# gapA (Glyceraldehyde-3-phosphate dehydrogenase A), Escherichia coli [P0A9B2]

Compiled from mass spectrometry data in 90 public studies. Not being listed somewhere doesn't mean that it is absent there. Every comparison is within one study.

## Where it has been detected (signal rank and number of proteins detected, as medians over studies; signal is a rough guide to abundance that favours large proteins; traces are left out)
• adhered cells [rank 2 of 1000 (1 study)]
• cultured cells (Escherichia coli with Eggerthella lenta) [rank 3 of 1300 (1 study)]
• cultured cells (Escherichia coli with Piromyces finnis) [rank 4 of 1600 (1 study)]
• cultured cells (Escherichia coli with Escherichia phage hildybeyeler) [rank 7 of 2400 (1 study)]
• cultured cells [rank 9 of 1600 (70 studies, middle half 4 to 17)]
• cultured cells (Escherichia coli with Escherichia virus T7) [rank 12 of 2700 (1 study)]
• biofilm [rank 16 of 2100 (2 studies, 9 to 24)]
• SNU-C5 cells (Homo sapiens with Escherichia coli) [rank 700 of 9100 (1 study)]

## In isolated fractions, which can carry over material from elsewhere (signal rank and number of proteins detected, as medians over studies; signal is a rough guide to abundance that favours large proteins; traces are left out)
• cultured cells, soluble fraction [rank 4 of 2100 (1 study)]
• cultured cells, insoluble fraction [rank 12 of 1500 (4 studies, 11 to 39)]
• cultured cells, inclusion bodies [rank 11 of 1100 (1 study)]
• cultured cells, protein aggregates [rank 17 of 2400 (1 study)]
• cultured cells, 20S particles [rank 12 of 1100 (1 study)]
• cultured cells, cell surface [rank 11 of 700 (1 study)]
• culture medium (Escherichia phage lambda with Escherichia coli) [rank 21 of 1500 (1 study)]
• cultured cells, OOPS interphase [rank 19 of 1100 (1 study)]
• colony biofilm, outer membrane and extracellular matrix [rank 20 of 610 (1 study)]
• cultured cells, biomineralized gold nanoparticles [rank 18 of 230 (1 study)]
• cultured cells, 30S ribosomal particles [rank 41 of 1000 (1 study)]
• cultured cells, 40S particles [rank 56 of 1000 (1 study)]
• cultured cells, soluble high molecular weight fraction [rank 86 of 1800 (1 study)]
• cultured cells, ribosomes [rank 60 of 660 (1 study)]
• cultured cells, 50S ribosomal particles [rank 75 of 860 (1 study)]
• cultured cells, extracellular vesicles [rank 82 of 660 (2 studies, 22 to 140)]
• cultured cells, membrane vesicles, gradient fraction 2 [rank 120 of 760 (1 study)]
• cultured cells, membrane vesicles, gradient fraction 10 [rank 150 of 1100 (1 study)]
• cultured cells, membrane vesicles, gradient fraction 11 [rank 210 of 1900 (1 study)]
• cultured cells, membranes [rank 210 of 1600 (2 studies, 160 to 270)]
• cultured cells, membrane vesicles, gradient fraction 8 [rank 240 of 2000 (1 study)]
• cultured cells, membrane vesicles [rank 220 of 1500 (1 study)]
• cultured cells, membrane vesicles, gradient fraction 7 [rank 270 of 2000 (1 study)]
• cultured cells, membrane vesicles, gradient fraction 6 [rank 320 of 2000 (1 study)]
• cultured cells, Tris-soluble fraction [rank 220 of 830 (1 study)]
• cultured cells, Tris/Triton X-100-soluble fraction [rank 230 of 820 (1 study)]
• cultured cells, membrane vesicles, gradient fraction 3 [rank 330 of 1600 (1 study)]
• cultured cells, membrane vesicles, gradient fraction 5 [rank 380 of 2000 (1 study)]
• cultured cells, membrane vesicles, gradient fraction 4 [rank 420 of 2000 (1 study)]

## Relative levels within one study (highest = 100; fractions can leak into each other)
• fractions of cultured cells: Tris/Triton X-100-soluble fraction 100, Tris-soluble fraction 76, Tris/SDS-soluble fraction 26

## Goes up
• dnaKJ deletion vs wild type — Escherichia coli MG1655 cells grown in LB — 1.7× (n=2)
• dnaKJ and lon deletion vs wild type — Escherichia coli MG1655 cells grown in LB — 1.9× (n=2)
• editing-deficient IleRS vs wild-type IleRS, both with clpB deletion and valine added — Escherichia coli K-12 cells — 1.9× (n=4)
• editing-deficient IleRS vs wild-type IleRS, both with clpB deletion and norvaline added — Escherichia coli K-12 cells — 1.8× (n=4)
• valine added vs no addition, editing-deficient IleRS with clpB deletion — Escherichia coli K-12 cells — 1.6× (n=4)
• norvaline added vs no addition, editing-deficient IleRS with clpB deletion — Escherichia coli K-12 cells — 1.8× (n=4); this study has 2 more such comparisons
• periplasmic hGH production (DsbA signal peptide) vs empty vector — Escherichia coli W3110 Δrha cells carrying a rhamnose-inducible expression vector, grown in LB — 1.7× (n=3)
• periplasmic hGH production (OmpA signal peptide) vs empty vector — Escherichia coli W3110 Δrha cells carrying a rhamnose-inducible expression vector, grown in LB — 1.7× (n=3)
• periplasmic hGH production (PhoA signal peptide) vs empty vector — Escherichia coli W3110 Δrha cells carrying a rhamnose-inducible expression vector, grown in LB — 2.3× (n=3)
• 90 min outgrowth vs stationary phase (0 min) — Escherichia coli K-12 cells growing in LB — 1.7× (n=2)
• early stationary phase vs exponential phase — Escherichia coli K-12 DH5α cells grown in M9LB medium — 1.5× (n=3)
• 2,2'-dipyridyl (iron chelation) vs no chelator, in tusA deletion — Escherichia coli BW25113 cells grown anaerobically in LB with nitrate — 1.6× (n=3)
• evolved clones after 18 rounds of adaptive evolution vs starting unevolved strain — engineered fermentation-deficient Escherichia coli CM15 strain expressing the rBOX fatty-alcohol pathway, grown on glucose in M9 medium — 1.8× (n=3)
• EPEC-0 infection (2 h) vs uninfected — human SNU-C5 colorectal cancer cells — 11× (n=2)
• EPEC-1 infection (2 h) vs uninfected — human SNU-C5 colorectal cancer cells — 51× (n=2)
• EPEC-2 infection (2 h) vs uninfected — human SNU-C5 colorectal cancer cells — 46× (n=2)
• EPEC-1 TirAA infection (2 h) vs uninfected — human SNU-C5 colorectal cancer cells — 66× (n=2)

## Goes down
• aerobic vs anaerobic growth, wild type — uropathogenic Escherichia coli CFT073 cells grown in MOPS glucose minimal medium — 2× (n=3)
• aerobic vs anaerobic growth, wild type — Escherichia coli K-12 MG1655 cells grown in MOPS glucose minimal medium — 1.8× (n=3)
• nitroxoline-resistant mutant M10 vs wild type — Escherichia coli ATCC 25922 grown to early stationary phase in Mueller-Hinton broth — 2.4× (n=4)
• 5x rnpA49 amplification vs rnpA49 parent, both at 30 C — Escherichia coli K-12 MG1655 cultures — 1.3× (n=2)

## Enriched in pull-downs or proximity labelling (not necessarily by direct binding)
• HRP-coated E. coli phagosome labeling vs unlabeled E. coli control — phagosome lumen proximity-labeling pull-downs from immortalized mouse bone marrow-derived macrophages — 2× (n=3)

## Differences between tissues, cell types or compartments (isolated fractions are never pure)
• Tris/Triton X-100-soluble fraction vs Tris-soluble fraction — Escherichia coli K-12 MG1655 cells grown in LB to early stationary phase — 2× higher (n=3)
• Tris/SDS-soluble fraction vs Tris-soluble fraction — Escherichia coli K-12 MG1655 cells grown in LB to early stationary phase — 2.5× lower (n=3)